## WD repeat-containing protein 44 (EGM_19112), Macaca fascicularis

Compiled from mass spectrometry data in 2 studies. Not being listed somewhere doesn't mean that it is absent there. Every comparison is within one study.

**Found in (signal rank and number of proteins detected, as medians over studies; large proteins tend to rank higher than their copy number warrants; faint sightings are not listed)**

• liver [#1700 of 4300 (1 study)]
• spinal cord [#2000 of 5200 (1 study)]
• cerebral cortex [#2100 of 5300 (1 study)]